## Homo sapiens BPIFA1 BPI fold-containing family A member 1

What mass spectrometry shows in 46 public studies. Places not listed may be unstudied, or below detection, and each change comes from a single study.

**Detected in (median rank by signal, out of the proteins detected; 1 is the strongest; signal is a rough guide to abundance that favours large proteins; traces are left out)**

nasopharyngeal swab (Homo sapiens with Severe acute respiratory syndrome coronavirus 2): #2 of 100 (1 study)
sputum: #46 of 960 (5 studies, 25 to 150)
air-liquid interface bronchial epithelial cultures (Homo sapiens with Rhinovirus C): #180 of 1900 (1 study)
nasal secretions: #200 of 1400 (1 study)
saliva: #200 of 740 (5 studies, 130 to 450)
olfactory mucosa: #460 of 3300 (1 study)
upper respiratory tract swabs (Homo sapiens with Severe acute respiratory syndrome coronavirus 2): #330 of 1200 (1 study)
arterial media: #250 of 670 (1 study)
amniotic fluid cells: #560 of 1800 (3 studies, 360 to 1700)
nasal mucosa: #720 of 2400 (2 studies, 51 to 1400)
bronchoalveolar lavage fluid: #840 of 2000 (3 studies, 320 to 1300)
epiretinal membrane: #800 of 1200 (1 study)
amnion: #1100 of 2100 (1 study)
blood platelets: #1100 of 1900 (1 study)
iPSC-derived endothelial cells: #2200 of 6700 (1 study)
nasal epithelium ALI culture: #1900 of 4300 (1 study)
nasal epithelium ALI culture (Homo sapiens with Severe acute respiratory syndrome coronavirus 2): #1900 of 4300 (1 study)
skeletal muscle fibers: #1800 of 3200 (1 study)
bronchial epithelial cells: #1900 of 3700 (1 study)
pancreatic duct-like organoids: #2900 of 4200 (1 study)
lung tumor: #3200 of 5200 (2 studies, 2300 to 4100)
transplanted colon organoids: #3200 of 4700 (1 study)
lung: #4800 of 9800 (2 studies, 2600 to 7100)
soleus muscle: #3800 of 5800 (1 study)

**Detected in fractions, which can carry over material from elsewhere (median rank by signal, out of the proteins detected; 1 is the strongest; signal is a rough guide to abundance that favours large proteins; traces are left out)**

bronchial epithelial cells, apical secretome: #19 of 500 (1 study)
amniotic fluid, extracellular vesicles: #82 of 3400 (2 studies, 10 to 150)
nasal epithelial cells, mucus: #170 of 4000 (1 study)
bronchial epithelial cells, mucus: #230 of 4000 (1 study)

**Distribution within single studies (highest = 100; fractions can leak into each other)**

DND-41 cells 100, TMD5 cells 13, COG-LL-317 cells 12, 380 cells 10, down to HAL-01 cells 8

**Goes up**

extracellular vesicles isolated from human amniotic fluid; term vs second trimester gestation: 22x (n=6)
differentiated epithelial cells of human colon organoids grown in vitro vs stem cells of human colon organoids grown in vitro; differentiated cells vs stem cells: 2.2x (n=3)
skin tape strips from adults with moderate-to-severe atopic dermatitis, abrocitinib arm; abrocitinib 4 weeks vs before treatment, lesional skin: 3.2x (n=11)

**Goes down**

human hiPSC-derived Ngn2-induced neurons vs human hiPSCs; Ngn2-induced neurons (18 days) vs hiPSCs: 9.4x (n=2)
single human MDA cells; fixed for 24 h (1) vs fresh: 1.5x (n=19)

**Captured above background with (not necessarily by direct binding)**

anti-myc pull-downs from human HEK293T cells; EMC1-myc (Bpa variants) pull-down vs empty vector control: 3.1x (n=4)